## Gstm5 – Glutathione S-transferase Mu 5 in Rattus norvegicus

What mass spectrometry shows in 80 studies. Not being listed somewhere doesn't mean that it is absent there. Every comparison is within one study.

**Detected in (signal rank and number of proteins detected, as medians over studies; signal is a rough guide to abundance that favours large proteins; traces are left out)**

- testis; no. 54 of 3000 (4 studies, 18 to 66)
- spermatids; no. 74 of 4200 (1 study)
- spermatocytes; no. 120 of 4300 (1 study)
- cerebellar white matter; no. 150 of 4900 (1 study)
- cerebellum molecular layer; no. 160 of 5100 (1 study)
- Sertoli cells; no. 210 of 4400 (1 study)
- spinal cord; no. 300 of 5500 (4 studies, 170 to 530)
- ovary; no. 240 of 2400 (1 study)
- neurointermediate lobe of pituitary; no. 440 of 7400 (2 studies, 310 to 560)
- periodontal ligament; no. 120 of 600 (1 study)
- bone marrow mesenchymal stromal cells; no. 440 of 7300 (1 study)
- cochlea; no. 250 of 2000 (1 study)
- medial prefrontal cortex; no. 420 of 4500 (1 study)
- PC12 cells; no. 380 of 3600 (3 studies, 200 to 1100)
- INS-1E cells; no. 700 of 10000 (1 study)
- lateral septum; no. 470 of 3800 (1 study)
- INS-1 832/13 cells; no. 460 of 3200 (1 study)
- medial amygdala; no. 550 of 4500 (1 study)
- frontal cortex; no. 640 of 5800 (2 studies, 630 to 660)
- cultured neuronal cells; no. 690 of 6300 (1 study)
- cerebral cortex; no. 570 of 3900 (1 study)
- nucleus accumbens; no. 720 of 5900 (2 studies, 350 to 1100)
- trigeminal ganglion; no. 690 of 4800 (1 study)
- hippocampus; no. 680 of 4200 (10 studies, middle half 560 to 890)
- brain; no. 610 of 3200 (9 studies, middle half 430 to 630)
- ependymal cells; no. 380 of 1100 (1 study)
- neocortex; no. 690 of 3300 (1 study)
- prostate; no. 810 of 3900 (1 study)
- retina; no. 390 of 690 (1 study)
- spinal dorsal horn; no. 770 of 1700 (1 study)
- visual cortex; no. 890 of 1900 (1 study)
- C6 cells; no. 790 of 1300 (1 study)
- RCS cells; no. 1300 of 3400 (1 study)
- heart; no. 1600 of 4400 (7 studies, 1100 to 3500)
- blood; no. 930 of 1400 (1 study)
- cortical neurons; no. 1700 of 4700 (1 study)
- skeletal muscle; no. 1300 of 2600 (2 studies, 1100 to 1600)
- lung; no. 2100 of 5100 (3 studies, 1300 to 2300)
- heart left ventricle; no. 1700 of 3300 (4 studies, 1300 to 1800)
- cardiac fibroblasts; no. 1600 of 2800 (1 study)
- cardiomyocytes; no. 2100 of 4700 (2 studies, 1900 to 2200)
- spleen; no. 1600 of 2600 (1 study)
- liver; no. 1800 of 3200 (6 studies, 1300 to 3700)
- right ventricle; no. 2300 of 5300 (1 study)
- left atrium; no. 2500 of 5600 (1 study)
- right atrium; no. 2600 of 5700 (1 study)
- left ventricle; no. 2600 of 5400 (1 study)
- INS-1 cells; no. 2500 of 4600 (1 study)
- kidney; no. 3300 of 7600 (2 studies, 2100 to 4400)
- heart primordium; no. 3200 of 7200 (1 study)
- primitive heart tube; no. 3300 of 7100 (1 study)
- astrocytes; no. 2400 of 3700 (1 study)

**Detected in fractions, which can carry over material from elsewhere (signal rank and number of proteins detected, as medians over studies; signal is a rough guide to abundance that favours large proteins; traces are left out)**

- spermatids, manchette; no. 8 of 1700 (1 study)
- urine, extracellular vesicles; no. 37 of 410 (1 study)
- INS-1E cells, cytoplasm; no. 260 of 6800 (1 study)
- PC12 cells, culture medium; no. 380 of 1900 (1 study)
- frontal cortex, synaptosomes; no. 950 of 6700 (1 study)

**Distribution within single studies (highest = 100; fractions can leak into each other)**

- testis 100, brain 9, skeletal muscle 2, lung 2, down to kidney 1
- testis 100, skeletal muscle 3, lung 2, kidney 1
- fractions of INS-1E cells: cytoplasm 100, whole 26, nucleus 1, membranes 1

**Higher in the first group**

- angiotumoroid (tumor cells plus microvascular fragments) vs tumor cell spheroid — angiotumoroids of primary rat breast tumor cells co-cultured with adipose-derived microvascular fragments in low-attachment culture vs spheroids of primary rat breast tumor cells grown in low-attachment culture — 1.6x (n=4)
- 1 day of differentiation vs undifferentiated myoblasts — membrane-enriched fraction of rat L6 myoblast cell line differentiated into myotubes — 1.4x (n=3)
- 3 days of differentiation vs undifferentiated myoblasts — membrane-enriched fraction of rat L6 myoblast cell line differentiated into myotubes — 2.3x (n=3)
- 7-day myotubes vs undifferentiated myoblasts — membrane-enriched fraction of rat L6 myoblast cell line differentiated into myotubes — 3.4x (n=3)

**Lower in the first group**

- bile acid diet (1% w/w, 10 days) vs control diet — colonic epithelial cells isolated from male Wistar Munich rats — 1.6x (n=5)

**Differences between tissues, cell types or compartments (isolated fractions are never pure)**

- cytoplasm vs total lysate — Rattus norvegicus INS-1E cells — 2.9x higher (n=3)
- membrane fraction vs total lysate — Rattus norvegicus INS-1E cells — 53x lower (n=3)
- nucleus vs total lysate — Rattus norvegicus INS-1E cells — 36x lower (n=3)
- kidney vs lung — Rattus norvegicus — 3x lower (n=8, technical repeats)
- liver vs brain — Rattus norvegicus — 5.3x lower (n=8, technical repeats)
- lung vs kidney — Rattus norvegicus — 1.9x higher (n=4)
- leg muscle vs kidney — Rattus norvegicus — 3.5x higher (n=4)
- testis vs liver, both fresh frozen — Rattus norvegicus — 19x higher (n=4)
- testis vs kidney — Rattus norvegicus — 110x higher (n=4)